ZEAMMB73_Zm00001d053223, L-ascorbate peroxidase 3 peroxisomal, Zea mays

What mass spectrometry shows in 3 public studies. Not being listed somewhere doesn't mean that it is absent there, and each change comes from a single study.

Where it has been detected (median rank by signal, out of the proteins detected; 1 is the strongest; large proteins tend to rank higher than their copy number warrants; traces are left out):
  leaf	rank 230 of 1700 (1 study)
  leaf (Zea mays with Bipolaris maydis)	rank 410 of 680 (1 study)
  root	rank 950 of 2200 (1 study)